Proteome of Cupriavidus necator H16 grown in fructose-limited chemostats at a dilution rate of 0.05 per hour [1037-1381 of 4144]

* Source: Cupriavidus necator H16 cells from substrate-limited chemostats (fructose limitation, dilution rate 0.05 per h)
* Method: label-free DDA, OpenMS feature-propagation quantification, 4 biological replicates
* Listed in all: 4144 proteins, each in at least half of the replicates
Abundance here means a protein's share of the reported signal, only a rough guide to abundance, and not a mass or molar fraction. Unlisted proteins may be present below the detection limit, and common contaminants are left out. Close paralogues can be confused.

| Rank | Symbol | Protein | Abundance (ppm) | Detected in |
| --- | --- | --- | --- | --- |
| 1037 | lolA | Outer-membrane lipoprotein carrier protein | 160 | 4/4 |
| 1038 | nit | Carbon-nitrogen hydrolase family protein | 160 | 4/4 |
| 1039 | H16_A2153 | Probable extra-cytoplasmic solute receptor | 160 | 4/4 |
| 1040 | gmhB | D,D-heptose 1,7-bisphosphate phosphatase | 160 | 4/4 |
| 1041 | H16_B1210 | Transcriptional regulator | 160 | 4/4 |
| 1042 | nagZ | Beta-hexosaminidase | 160 | 4/4 |
| 1043 | spoU | 23S rRNA (guanosine-2'-O-)-methyltransferase RlmB | 160 | 4/4 |
| 1044 | H16_B1095 | Nuclear transport factor 2 family protein | 160 | 4/4 |
| 1045 | H16_B1752 | Probable extra-cytoplasmic solute receptor | 160 | 4/4 |
| 1046 | H16_A2573 | 7-methyl-GTP pyrophosphatase | 160 | 4/4 |
| 1047 | thyA | Thymidylate synthase | 160 | 4/4 |
| 1048 | copC | Copper homeostasis periplasmic binding protein CopC | 160 | 4/4 |
| 1049 | hflC2 | Protein HflK | 160 | 4/4 |
| 1050 | ugpC | sn-glycerol-3-phosphate import ATP-binding protein UgpC | 160 | 4/4 |
| 1051 | argE1 | Acetylornithine deacetylase | 160 | 4/4 |
| 1052 | mnmG | tRNA uridine 5-carboxymethylaminomethyl modification enzyme MnmG | 160 | 4/4 |
| 1053 | H16_B1910 | SDR family NAD(P)-dependent oxidoreductase | 160 | 4/4 |
| 1054 | bamD | Outer membrane protein assembly factor BamD | 160 | 4/4 |
| 1055 | acoD | Acetaldehyde dehydrogenase 2 | 160 | 4/4 |
| 1056 | H16_A1182 | Transglutaminase family protein | 160 | 4/4 |
| 1057 | H16_A3093 | Acetyltransferase | 160 | 4/4 |
| 1058 | mgsA | Methylglyoxal synthase | 160 | 4/4 |
| 1059 | fnr3 | Fumarate/nitrate reduction transcriptional regulator Fnr | 160 | 4/4 |
| 1060 | hisB | Imidazoleglycerol-phosphate dehydratase | 160 | 4/4 |
| 1061 | serB2 | Phosphoserine phosphatase | 160 | 4/4 |
| 1062 | cysG | uroporphyrinogen-III C-methyltransferase | 160 | 4/4 |
| 1063 | H16_A3231 | Uncharacterized protein | 150 | 4/4 |
| 1064 | H16_B1721 | Glucan biosynthesis protein D | 150 | 4/4 |
| 1065 | pspE2 | Sulfurtransferase | 150 | 4/4 |
| 1066 | pyk2 | Pyruvate kinase | 150 | 4/4 |
| 1067 | gloB2 | Hydroxyacylglutathione hydrolase | 150 | 4/4 |
| 1068 | H16_A1397 | ABC transporter ATP-binding protein | 150 | 4/4 |
| 1069 | cbbYC | Protein CbbY, chromosomal | 150 | 4/4 |
| 1070 | H16_A2353 | Phosphoribosyltransferase | 150 | 4/4 |
| 1071 | acnM | Aconitate hydratase | 150 | 4/4 |
| 1072 | H16_A3592 | SDR family oxidoreductase | 150 | 4/4 |
| 1073 | H16_A1875 | Methyltransferase domain-containing protein | 150 | 4/4 |
| 1074 | H16_A2663 | Glutathione S-transferase | 150 | 4/4 |
| 1075 | uvrA1 | UvrABC system protein A | 150 | 4/4 |
| 1076 | fdsA | Formate dehydrogenase subunit alpha | 150 | 4/4 |
| 1077 | ampC2 | Beta-lactamase class C | 150 | 4/4 |
| 1078 | ribD | Riboflavin biosynthesis protein RibD | 150 | 4/4 |
| 1079 | H16_B0166 | Phytanoyl-CoA dioxygenase family protein | 150 | 4/4 |
| 1080 | H16_B0062 | SDR family oxidoreductase | 150 | 4/4 |
| 1081 | H16_A0380 | ATP-dependent protease | 150 | 4/4 |
| 1082 | rplT | Large ribosomal subunit protein bL20 | 150 | 4/4 |
| 1083 | H16_A2588 | Hypothetical membrane spanning protein | 150 | 4/4 |
| 1084 | msrA | Peptide methionine sulfoxide reductase MsrA | 150 | 4/4 |
| 1085 | H16_A1624 | Hsp70 family protein | 150 | 4/4 |
| 1086 | H16_A0337 | Probable extra-cytoplasmic solute receptor | 150 | 4/4 |
| 1087 | queC | 7-cyano-7-deazaguanine synthase | 150 | 4/4 |
| 1088 | icd3 | Isocitrate dehydrogenase [NAD] | 150 | 4/4 |
| 1089 | hemE | Uroporphyrinogen decarboxylase | 150 | 4/4 |
| 1090 | H16_A2692 | DUF4399 domain-containing protein | 150 | 4/4 |
| 1091 | H16_A0219 | M48 family peptidase | 150 | 4/4 |
| 1092 | nadA | Quinolinate synthase | 150 | 4/4 |
| 1093 | H16_B1718 | GntR family transcriptional regulator | 150 | 4/4 |
| 1094 | H16_A1184 | Alpha/beta hydrolase | 150 | 4/4 |
| 1095 | H16_B1180 | Hydroxypyruvate/pyruvate aldolase | 150 | 4/4 |
| 1096 | fghA | S-formylglutathione hydrolase | 150 | 4/4 |
| 1097 | pilJ | Methyl-accepting chemotaxis protein | 150 | 4/4 |
| 1098 | H16_A0091 | Probable extra-cytoplasmic solute receptor | 150 | 4/4 |
| 1099 | iclB | Isocitrate lyase | 150 | 4/4 |
| 1100 | H16_A0072 | 2-Keto-4-pentenoate hydratase/2-oxohepta-3-ene-1,7-dioic acid hydratase | 150 | 4/4 |
| 1101 | thiJ | DJ-1/PfpI family protein | 150 | 4/4 |
| 1102 | hmgL1 | Hydroxymethylglutaryl-CoA lyase | 150 | 4/4 |
| 1103 | H16_B2132 | Choline dehydrogenase | 150 | 2/4 |
| 1104 | H16_A2267 | alanine transaminase | 150 | 4/4 |
| 1105 | H16_B1152 | Mannose-6-phosphate isomerase | 150 | 4/4 |
| 1106 | soxX | Sulfur oxidation c-type cytochrome SoxX | 150 | 4/4 |
| 1107 | prpF | 2-methyl-aconitate isomerase | 140 | 4/4 |
| 1108 | H16_A1207 | Uncharacterized conserved protein | 140 | 4/4 |
| 1109 | ruvB | Holliday junction branch migration complex subunit RuvB | 140 | 4/4 |
| 1110 | mccF | Muramoyltetrapeptide carboxypeptidase | 140 | 4/4 |
| 1111 | thiE | Thiamine monophosphate synthase | 140 | 4/4 |
| 1112 | vacB | Ribonuclease R | 140 | 4/4 |
| 1113 | H16_B1449 | CoA transferase | 140 | 4/4 |
| 1114 | sua | Threonylcarbamoyl-AMP synthase | 140 | 4/4 |
| 1115 | rppH | RNA pyrophosphohydrolase | 140 | 4/4 |
| 1116 | parB3 | Chromosome partitioning protein ParB | 140 | 4/4 |
| 1117 | pxpA | 5-oxoprolinase subunit A | 140 | 4/4 |
| 1118 | H16_A0613 | TetR/AcrR family transcriptional regulator | 140 | 4/4 |
| 1119 | H16_A0733 | LemA family protein | 140 | 4/4 |
| 1120 | H16_A1043 | ABC-type transporter, periplasmic component: HAAT family | 140 | 4/4 |
| 1121 | H16_B1881 | Ornithine cyclodeaminase | 140 | 4/4 |
| 1122 | H16_A3178 | Histone | 140 | 4/4 |
| 1123 | H16_B1258 | Uncharacterized protein | 140 | 4/4 |
| 1124 | H16_A1101 | Enoyl-CoA hydratase | 140 | 4/4 |
| 1125 | nadB | L-aspartate oxidase | 140 | 4/4 |
| 1126 | H16_A0964 | Carboxymuconolactone decarboxylase-like domain-containing protein | 140 | 4/4 |
| 1127 | moaE | Molybdopterin synthase catalytic subunit | 140 | 4/4 |
| 1128 | H16_A2280 | Glutaminase-asparaginase (Amidohydrolase) | 140 | 4/4 |
| 1129 | H16_B1969 | Uncharacterized protein | 140 | 4/4 |
| 1130 | aroE | Shikimate dehydrogenase (NADP(+)) | 140 | 4/4 |
| 1131 | ureG | Urease accessory protein UreG | 140 | 4/4 |
| 1132 | H16_A1576 | Ergothioneine biosynthesis protein EgtB | 140 | 4/4 |
| 1133 | def | Peptide deformylase | 140 | 4/4 |
| 1134 | H16_B1785 | Response regulator | 140 | 4/4 |
| 1135 | pilB | Type IV pilus assembly protein PilB | 140 | 4/4 |
| 1136 | cpaB3 | Flp pilus assembly protein CpaB | 140 | 4/4 |
| 1137 | H16_A3594 | Enoyl-CoA hydratase | 140 | 4/4 |
| 1138 | H16_A2268 | Uncharacterized conserved protein | 140 | 4/4 |
| 1139 | manC2 | mannose-1-phosphate guanylyltransferase | 140 | 4/4 |
| 1140 | rsfS | Ribosomal silencing factor RsfS | 140 | 4/4 |
| 1141 | H16_A1974 | Acetyl/propionyl-CoA carboxylase, alpha subunit | 140 | 4/4 |
| 1142 | H16_A1580 | DUF4136 domain-containing protein | 140 | 4/4 |
| 1143 | rpsU | Small ribosomal subunit protein bS21 | 140 | 4/4 |
| 1144 | H16_B0221 | Uncharacterized protein | 140 | 4/4 |
| 1145 | H16_B0150 | OsmC family peroxiredoxin | 140 | 4/4 |
| 1146 | H16_A2094 | DUF2817 domain-containing protein | 140 | 4/4 |
| 1147 | rsmI | Ribosomal RNA small subunit methyltransferase I | 140 | 4/4 |
| 1148 | glcF | Glycolate oxidase iron-sulfur subunit | 140 | 4/4 |
| 1149 | ispD | 2-C-methyl-D-erythritol 4-phosphate cytidylyltransferase | 140 | 4/4 |
| 1150 | H16_B2395 | Hypothetical membrane associated protein | 140 | 4/4 |
| 1151 | H16_B2071 | Conserved hypothetical membrane protein | 140 | 4/4 |
| 1152 | mltA | peptidoglycan lytic exotransglycosylase | 140 | 4/4 |
| 1153 | H16_A1941 | Uncharacterized protein | 140 | 4/4 |
| 1154 | ihfB | Integration host factor subunit beta | 140 | 4/4 |
| 1155 | H16_B0140 | Transcriptional regulator, IclR-family | 140 | 4/4 |
| 1156 | H16_A3191 | Probable extra-cytoplasmic solute receptor | 140 | 4/4 |
| 1157 | alr | Alanine racemase | 140 | 4/4 |
| 1158 | H16_A2861 | Glutathione S-transferase | 140 | 4/4 |
| 1159 | dam | Ribosomal protein uL3 glutamine methyltransferase | 140 | 4/4 |
| 1160 | ebsC | Cys-tRNA(Pro)/Cys-tRNA(Cys) deacylase | 140 | 4/4 |
| 1161 | H16_B1549 | Uncharacterized protein | 140 | 4/4 |
| 1162 | asmA | AsmA family protein | 140 | 4/4 |
| 1163 | H16_B1267 | Glyoxalase | 140 | 4/4 |
| 1164 | H16_B2087 | Response regulator transcription factor | 130 | 4/4 |
| 1165 | H16_A0171 | Dehydrogenase with different specificities (Related to short-chain alcohol dehydrogenases) | 130 | 4/4 |
| 1166 | cbxXC | Protein CbxX, chromosomal | 130 | 4/4 |
| 1167 | apaG | Protein ApaG | 130 | 4/4 |
| 1168 | ribA | GTP cyclohydrolase-2 | 130 | 4/4 |
| 1169 | pspE1 | Rhodanese-related sulfurtransferase | 130 | 4/4 |
| 1170 | folK | 2-amino-4-hydroxy-6-hydroxymethyldihydropteridine pyrophosphokinase | 130 | 4/4 |
| 1171 | nhoA | Arylamine N-acetyltransferase | 130 | 4/4 |
| 1172 | H16_A0153 | Response regulator transcription factor | 130 | 4/4 |
| 1173 | folE2 | GTP cyclohydrolase FolE2 | 130 | 4/4 |
| 1174 | H16_A0543 | Response regulator transcription factor | 130 | 4/4 |
| 1175 | ycaC | Hydrolase | 130 | 4/4 |
| 1176 | lptA | Lipopolysaccharide export system protein LptA | 130 | 4/4 |
| 1177 | cyaY | Iron-sulfur cluster assembly protein CyaY | 130 | 4/4 |
| 1178 | H16_A3577 | BON domain-containing protein | 130 | 4/4 |
| 1179 | H16_A0990 | Outer membrane protein and related peptidoglycan-associated (Lipo)proteins | 130 | 4/4 |
| 1180 | fdhB1 | 4Fe-4S dicluster domain-containing protein | 130 | 4/4 |
| 1181 | otnK | 3-oxo-tetronate kinase | 130 | 4/4 |
| 1182 | H16_A2975 | EVE domain-containing protein | 130 | 4/4 |
| 1183 | H16_A0144 | Probable extra-cytoplasmic solute receptor | 130 | 4/4 |
| 1184 | H16_A0446 | Hypothetical membrane spanning protein | 130 | 4/4 |
| 1185 | caiB | CoA transferase | 130 | 4/4 |
| 1186 | livM1 | ABC-type transporter, permease component: HAAT family | 130 | 4/4 |
| 1187 | H16_A1100 | Fructose-2,6-bisphosphatase | 130 | 4/4 |
| 1188 | purN | Phosphoribosylglycinamide formyltransferase | 130 | 4/4 |
| 1189 | H16_A2953 | ABC-type transporter, ATPase component: PepT family | 130 | 4/4 |
| 1190 | paaH1 | 3-Hydroxyacyl-CoA dehydrogenase | 130 | 4/4 |
| 1191 | H16_B2496 | 3-Oxoacyl-[acyl-carrier protein] reductase | 130 | 4/4 |
| 1192 | amiC | N-acetylmuramoyl-L-alanine amidase AmiC | 130 | 4/4 |
| 1193 | H16_B0941 | 2-hydroxy-3-oxopropionate reductase | 130 | 4/4 |
| 1194 | H16_B2196 | Hypothetical secreted protein containing a LysM domain | 130 | 4/4 |
| 1195 | phaZ1 | Intracellular poly(3-hydroxybutyrate) depolymerase | 130 | 4/4 |
| 1196 | H16_B2456 | Transcriptional regulator, GntR-family | 130 | 4/4 |
| 1197 | btuR | Corrinoid adenosyltransferase | 130 | 4/4 |
| 1198 | fmt | Methionyl-tRNA formyltransferase | 130 | 4/4 |
| 1199 | H16_B1950 | 2-aminoethylphosphonate ABC transporter substrate-binding protein | 130 | 4/4 |
| 1200 | H16_B2032 | ATPase involved in chromosome partitioning | 130 | 4/4 |
| 1201 | gloB3 | Hydroxyacylglutathione hydrolase | 130 | 4/4 |
| 1202 | H16_A2303 | Probable extra-cytoplasmic solute receptor | 130 | 4/4 |
| 1203 | otsB | Trehalose 6-phosphate phosphatase | 130 | 4/4 |
| 1204 | tsaE | tRNA threonylcarbamoyladenosine biosynthesis protein TsaE | 130 | 4/4 |
| 1205 | H16_A0708 | Metallophosphoesterase | 130 | 4/4 |
| 1206 | corC | Magnesium and cobalt efflux protein CorC | 130 | 4/4 |
| 1207 | folC | Dihydrofolate synthase/folylpolyglutamate synthase | 130 | 4/4 |
| 1208 | H16_B1765 | Dihydrolipoamide dehydrogenase (E3) | 130 | 4/4 |
| 1209 | H16_A1647 | PLP-dependent aminotransferase family protein | 130 | 4/4 |
| 1210 | PHG300 | Uncharacterized protein | 130 | 4/4 |
| 1211 | rplX | Large ribosomal subunit protein uL24 | 130 | 4/4 |
| 1212 | prpE | Propionate--CoA ligase | 130 | 4/4 |
| 1213 | H16_A0809 | Deacetylase, histone deacetylase family | 130 | 4/4 |
| 1214 | H16_A1355 | Uncharacterized protein | 130 | 4/4 |
| 1215 | H16_A0763 | Replication-associated recombination protein A | 130 | 4/4 |
| 1216 | infA3 | Translation initiation factor IF-1 3 | 130 | 4/4 |
| 1217 | H16_B1708 | TetR family transcriptional regulator | 130 | 4/4 |
| 1218 | H16_A0432 | Uncharacterized MobA-related protein | 130 | 4/4 |
| 1219 | cheY1 | Chemotaxis protein CheY | 130 | 4/4 |
| 1220 | H16_B1103 | BON domain-containing protein | 130 | 4/4 |
| 1221 | fdx | 2Fe-2S ferredoxin | 120 | 4/4 |
| 1222 | H16_B2069 | Acetylornithine deacetylase/Succinyl-diaminopimelate desuccinylase or related deacylas | 120 | 4/4 |
| 1223 | H16_A0989 | Lipoprotein | 120 | 4/4 |
| 1224 | H16_A2107 | Sugar transferase involved in lipopolysaccharidesynthesis | 120 | 4/4 |
| 1225 | surE | 5'-nucleotidase SurE | 120 | 4/4 |
| 1226 | phaC | Poly(3-hydroxyalkanoate) polymerase subunit PhaC | 120 | 4/4 |
| 1227 | H16_A3705 | LysR family transcriptional regulator | 120 | 4/4 |
| 1228 | H16_B0067 | MBL fold metallo-hydrolase | 120 | 4/4 |
| 1229 | H16_B1148 | Acyl-CoA synthetase | 120 | 4/4 |
| 1230 | qcrC | Cytochrome c1 | 120 | 4/4 |
| 1231 | H16_B1688 | Pyoverdine biosynthesis regulatory protein | 120 | 4/4 |
| 1232 | H16_A2463 | LysM peptidoglycan-binding domain-containing protein | 120 | 4/4 |
| 1233 | H16_A1389 | Transcriptional regulator, IclR-family | 120 | 4/4 |
| 1234 | mobA | Molybdenum cofactor guanylyltransferase | 120 | 4/4 |
| 1235 | phhB | Putative pterin-4-alpha-carbinolamine dehydratase | 120 | 4/4 |
| 1236 | H16_A2768 | Predicted membrane-bound protease subunit | 120 | 4/4 |
| 1237 | H16_A3188 | Hypothetical membrane spanning protein | 120 | 4/4 |
| 1238 | soxY | Sulfur oxidation protein (SoxY) | 120 | 4/4 |
| 1239 | leuA2 | 2-isopropylmalate synthase | 120 | 4/4 |
| 1240 | H16_A0484 | Integral membrane protein involved in cell shape determination | 120 | 4/4 |
| 1241 | rseB | Negative regulator of sigma24 activity | 120 | 4/4 |
| 1242 | H16_B1069 | Uncharacterized protein | 120 | 4/4 |
| 1243 | H16_B0537 | Probable extra-cytoplasmic solute receptor | 120 | 4/4 |
| 1244 | hldC | D-glycero-beta-D-manno-heptose 1-phosphate adenylyltransferase | 120 | 4/4 |
| 1245 | H16_A1220 | TPR repeat | 120 | 4/4 |
| 1246 | H16_B0102 | ferredoxin--NADP(+) reductase | 120 | 4/4 |
| 1247 | H16_B2396 | DUF938 domain-containing protein | 120 | 4/4 |
| 1248 | H16_B0219 | GNAT family N-acetyltransferase | 120 | 4/4 |
| 1249 | cmk | Cytidylate kinase | 120 | 4/4 |
| 1250 | ispE | 4-diphosphocytidyl-2-C-methyl-D-erythritol kinase | 120 | 4/4 |
| 1251 | H16_A3722 | PaaI family thioesterase | 120 | 4/4 |
| 1252 | H16_B0777 | Flavoprotein FAD oxidoreductase | 120 | 4/4 |
| 1253 | H16_A3624 | General stress protein 17O | 120 | 4/4 |
| 1254 | metG | Methionine--tRNA ligase | 120 | 4/4 |
| 1255 | rfbG | CDP-glucose 4,6-dehydratase | 120 | 4/4 |
| 1256 | pgl | 6-phosphogluconolactonase | 120 | 4/4 |
| 1257 | hprK | HPr kinase/phosphorylase | 120 | 4/4 |
| 1258 | H16_B1036 | GntR family transcriptional regulator | 120 | 4/4 |
| 1259 | gcvT2 | Aminomethyltransferase | 120 | 4/4 |
| 1260 | H16_B1699 | Zinc-type alcohol dehydrogenase-like protein | 120 | 4/4 |
| 1261 | H16_A3237 | Response regulator containing sigma54 activator and Fis-type DNA-binding domains | 120 | 4/4 |
| 1262 | serA1 | D-2-hydroxyacid dehydrogenase family protein | 120 | 4/4 |
| 1263 | H16_A3726 | Response regulator | 120 | 4/4 |
| 1264 | H16_B1352 | Toxin | 120 | 4/4 |
| 1265 | H16_B1984 | SDR family oxidoreductase | 120 | 4/4 |
| 1266 | yidC | Membrane protein insertase YidC | 120 | 4/4 |
| 1267 | H16_B0991 | Probable extra-cytoplasmic solute receptor | 120 | 4/4 |
| 1268 | H16_A3517 | FUSC family protein | 120 | 4/4 |
| 1269 | H16_B1000 | Methanethiol oxidase | 120 | 4/4 |
| 1270 | fabI2 | Enoyl-[acyl-carrier-protein] reductase [NADH] | 120 | 4/4 |
| 1271 | H16_A0241 | PaaI family thioesterase | 120 | 4/4 |
| 1272 | tmk | Thymidylate kinase | 120 | 4/4 |
| 1273 | ttg2A | ABC transporter ATP-binding protein | 120 | 4/4 |
| 1274 | parA2 | ATPase involved in chromosome partitioning | 120 | 4/4 |
| 1275 | H16_A1917 | Glutamine amidotransferase | 120 | 4/4 |
| 1276 | phbI | Phosphoenolpyruvate-protein phosphotransferase | 120 | 4/4 |
| 1277 | H16_A2895 | NAD(P)-dependent oxidoreductase | 120 | 4/4 |
| 1278 | gloA2 | Lactoylglutathione lyase | 110 | 4/4 |
| 1279 | bioD | ATP-dependent dethiobiotin synthetase BioD | 110 | 4/4 |
| 1280 | H16_A0864 | Transcriptional regulator, LuxR-family | 110 | 4/4 |
| 1281 | prpB | 2-methylisocitrate lyase | 110 | 4/4 |
| 1282 | H16_A2371 | Endonuclease | 110 | 4/4 |
| 1283 | dcd | dCTP deaminase | 110 | 4/4 |
| 1284 | nrdJ | Vitamin B12-dependent ribonucleotide reductase | 110 | 4/4 |
| 1285 | H16_A3448 | Uncharacterized protein conserved in bacteria | 110 | 4/4 |
| 1286 | H16_A0058 | DUF72 domain-containing protein | 110 | 4/4 |
| 1287 | H16_B0738 | Glyoxalase | 110 | 4/4 |
| 1288 | cynS | Cyanate hydratase | 110 | 4/4 |
| 1289 | rpe | Ribulose-phosphate 3-epimerase | 110 | 4/4 |
| 1290 | H16_B0689 | Uncharacterized protein | 110 | 4/4 |
| 1291 | lexA | LexA repressor | 110 | 4/4 |
| 1292 | H16_A0605 | UPF0434 protein H16_A0605 | 110 | 4/4 |
| 1293 | H16_A1900 | LysR family transcriptional regulator | 110 | 4/4 |
| 1294 | H16_B0687 | SDR family NAD(P)-dependent oxidoreductase | 110 | 4/4 |
| 1295 | glcE | 2-Hydroxy-acid oxidase, FAD-binding subunit | 110 | 4/4 |
| 1296 | thrB | Homoserine kinase | 110 | 4/4 |
| 1297 | urtE | ABC-type transporter, ATPase component: HAAT family | 110 | 4/4 |
| 1298 | poxR | Activator of phenol-degradative genes,PspF-family | 110 | 4/4 |
| 1299 | pqqL | Insulinase family protein | 110 | 4/4 |
| 1300 | uvrD2 | DNA 3'-5' helicase | 110 | 4/4 |
| 1301 | H16_A1646 | Probable extra-cytoplasmic solute receptor | 110 | 4/4 |
| 1302 | H16_A3032 | Peptidyl-prolyl cis-trans isomerase | 110 | 4/4 |
| 1303 | dprA | DNA-protecting protein DprA | 110 | 4/4 |
| 1304 | H16_B0748 | Probable extra-cytoplasmic solute receptor | 110 | 4/4 |
| 1305 | H16_B0756 | Enoyl-CoA hydratase | 110 | 4/4 |
| 1306 | H16_A0669 | Putative tyrosine-protein phosphatase H16_A0669 | 110 | 4/4 |
| 1307 | nuoE | NADH dehydrogenase chain E | 110 | 4/4 |
| 1308 | stbB2 | Ribonuclease VapC | 110 | 4/4 |
| 1309 | H16_B2034 | Uncharacterized protein | 110 | 4/4 |
| 1310 | H16_A3451 | C-type cytochrome | 110 | 4/4 |
| 1311 | H16_A0564 | Helix-turn-helix transcriptional regulator | 110 | 4/4 |
| 1312 | adh | Alcohol dehydrogenase | 110 | 4/4 |
| 1313 | H16_B1374 | LysR family transcriptional regulator | 110 | 4/4 |
| 1314 | queF | NADPH-dependent 7-cyano-7-deazaguanine reductase | 110 | 4/4 |
| 1315 | bfr3 | Bacterioferritin | 110 | 4/4 |
| 1316 | rsmA | Ribosomal RNA small subunit methyltransferase A | 110 | 4/4 |
| 1317 | H16_B0609 | Glyoxalase/Bleomycin resistance protein/Dioxygenase superfamily | 110 | 4/4 |
| 1318 | H16_B1550 | DUF2188 domain-containing protein | 110 | 4/4 |
| 1319 | H16_B2508 | Aldo/keto reductase | 110 | 4/4 |
| 1320 | H16_B0775 | Probable extra-cytoplasmic solute receptor | 110 | 4/4 |
| 1321 | H16_B0210 | Histidine phosphatase family protein | 110 | 4/4 |
| 1322 | H16_A3634 | Alpha/beta hydrolase | 110 | 4/4 |
| 1323 | H16_A3421 | ABC transporter ATP-binding protein | 110 | 4/4 |
| 1324 | H16_B2168 | Flavonol reductase/cinnamoyl-CoA reductase | 110 | 4/4 |
| 1325 | H16_B1628 | EF-hand domain-containing protein | 110 | 4/4 |
| 1326 | kynU | Kynureninase | 110 | 4/4 |
| 1327 | H16_A1901 | HD-GYP domain protein | 110 | 4/4 |
| 1328 | H16_A1787 | Probable extra-cytoplasmic solute receptor | 110 | 4/4 |
| 1329 | H16_A3589 | Acetylornithine deacetylase/succinyl-diaminopimelate desuccinylase deacylase | 110 | 4/4 |
| 1330 | H16_A2231 | Acetolactate synthase large subunit | 110 | 4/4 |
| 1331 | H16_A0461 | 3-hydroxyacyl-CoA dehydrogenase/enoyl-CoA hydratase family protein | 110 | 4/4 |
| 1332 | parA3 | Chromosome partition protein ParA | 110 | 4/4 |
| 1333 | H16_B0412 | IclR family transcriptional regulator | 110 | 4/4 |
| 1334 | H16_A0310 | GntR family transcriptional regulator | 110 | 4/4 |
| 1335 | phnB2 | VOC family protein | 110 | 4/4 |
| 1336 | H16_A1572 | N-acetyltransferase family protein | 110 | 4/4 |
| 1337 | PHG308 | PRTRC system protein B | 110 | 4/4 |
| 1338 | ampC1 | Beta-lactamase | 110 | 4/4 |
| 1339 | H16_A3561 | Aspartate/glutamate racemase family protein | 110 | 4/4 |
| 1340 | H16_A1566 | DUF4936 family protein | 110 | 4/4 |
| 1341 | pyk3 | Pyruvate kinase | 110 | 4/4 |
| 1342 | pilA | Pilin | 110 | 4/4 |
| 1343 | H16_A2511 | Uncharacterized protein | 110 | 4/4 |
| 1344 | H16_A2810 | Peptidase M29 | 110 | 4/4 |
| 1345 | ihfA | Integration host factor subunit alpha | 110 | 4/4 |
| 1346 | H16_A1300 | ABC transporter substrate-binding protein | 110 | 4/4 |
| 1347 | cheW1 | Chemotaxis protein CheW | 110 | 4/4 |
| 1348 | lepA | Elongation factor 4 | 110 | 4/4 |
| 1349 | H16_A1458 | GNAT family N-acetyltransferase | 110 | 4/4 |
| 1350 | H16_B1597 | GTP cyclohydrolase | 110 | 4/4 |
| 1351 | bioA | Adenosylmethionine-8-amino-7-oxononanoate aminotransferase | 110 | 4/4 |
| 1352 | H16_A2378 | Outer membrane protein (Porin) | 100 | 4/4 |
| 1353 | H16_A2322 | ATPase | 100 | 4/4 |
| 1354 | nrdR | Transcriptional repressor NrdR | 100 | 4/4 |
| 1355 | pntB3 | NAD(P) transhydrogenase subunit beta | 100 | 4/4 |
| 1356 | H16_A1564 | GNAT family N-acetyltransferase | 100 | 4/4 |
| 1357 | holC | DNA polymerase III chi subunit | 100 | 4/4 |
| 1358 | rnc | Ribonuclease 3 | 100 | 4/4 |
| 1359 | ftsH | ATP-dependent zinc metalloprotease FtsH | 100 | 4/4 |
| 1360 | H16_B0622 | histidine kinase | 100 | 4/4 |
| 1361 | urtD | ABC-type transporter, ATPase component: HAAT family | 100 | 4/4 |
| 1362 | moeA3 | Molybdopterin molybdenumtransferase | 100 | 4/4 |
| 1363 | H16_A2121 | DUF1857 family protein | 100 | 4/4 |
| 1364 | H16_A2577 | HAD family hydrolase | 100 | 4/4 |
| 1365 | glpK | Glycerol kinase | 100 | 4/4 |
| 1366 | H16_A1500 | Acyl-CoA thioesterase | 100 | 4/4 |
| 1367 | H16_B0587 | Acyl-CoA thioesterase | 100 | 4/4 |
| 1368 | atpF | ATP synthase subunit b | 100 | 4/4 |
| 1369 | H16_B1509 | Probable extra-cytoplasmic solute receptor | 100 | 4/4 |
| 1370 | pmsR | Peptide methionine sulfoxide reductase MsrB | 100 | 4/4 |
| 1371 | H16_A1024 | DUF924 domain-containing protein | 100 | 4/4 |
| 1372 | H16_B2204 | Glycoside-hydrolase family GH114 TIM-barrel domain-containing protein | 100 | 4/4 |
| 1373 | H16_A2032 | DUF4124 domain-containing protein | 100 | 4/4 |
| 1374 | otnI | 2-oxo-tetronate isomerase | 100 | 4/4 |
| 1375 | H16_A0558 | SnoaL-like domain-containing protein | 100 | 4/4 |
| 1376 | H16_A2256 | ABC-type transporter, ATPase component: HAAT family | 100 | 4/4 |
| 1377 | opcL | Peptidoglycan-associated lipoprotein | 100 | 4/4 |
| 1378 | H16_B1807 | ABC-type transporter, periplasmic component: PAAT family | 100 | 4/4 |
| 1379 | denD | D-erythronate dehydrogenase | 100 | 4/4 |
| 1380 | rssA | Esterase | 100 | 4/4 |
| 1381 | H16_B1588 | MBL fold metallo-hydrolase | 100 | 4/4 |